Title: Mal2, MAL2A, Rattus norvegicus

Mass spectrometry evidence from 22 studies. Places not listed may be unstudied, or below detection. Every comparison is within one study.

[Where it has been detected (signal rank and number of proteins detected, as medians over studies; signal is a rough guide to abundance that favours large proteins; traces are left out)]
- lung  #220 of 7600 (2 studies, 95 to 340)
- glomerulus  #740 of 6200 (1 study)
- submandibular gland  #750 of 4700 (1 study)
- medial amygdala  #930 of 4500 (1 study)
- kidney tubules  #1100 of 5900 (1 study)
- INS-1E cells  #1600 of 10000 (1 study)
- hippocampus  #1100 of 4000 (5 studies, 200 to 2200)
- kidney  #1500 of 6200 (4 studies, 1000 to 2400)
- spinal cord  #2900 of 6700 (2 studies, 2100 to 3600)
- trigeminal ganglion  #3000 of 4800 (1 study)
- INS-1 cells  #3100 of 5000 (1 study)
- frontal cortex  #3800 of 6700 (1 study)

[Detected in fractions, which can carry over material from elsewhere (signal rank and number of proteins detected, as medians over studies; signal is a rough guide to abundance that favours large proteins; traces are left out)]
- brain, synaptic vesicles  #23 of 3200 (1 study)
- INS-1E cells, nucleus  #500 of 9300 (1 study)
- liver, microsomes  #510 of 5400 (1 study)
- striatum, membranes  #440 of 2400 (1 study)
- INS-1E cells, membranes  #1100 of 9300 (1 study)

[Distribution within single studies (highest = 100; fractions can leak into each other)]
- lung 100, kidney 18
- fractions of INS-1E cells: nucleus 100, membranes 19, whole 14, cytoplasm 1

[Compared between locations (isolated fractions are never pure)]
- cytoplasm vs total lysate, in Rattus norvegicus INS-1E cells: 14x lower (n=3)
- nucleus vs total lysate, in Rattus norvegicus INS-1E cells: 6.2x higher (n=3)
- kidney vs liver, in Rattus norvegicus: 1.7x lower (n=3)
- lung vs kidney, in Rattus norvegicus: 5.2x higher (n=4)
- testis vs kidney, in Rattus norvegicus: quantified only in kidney (n=4)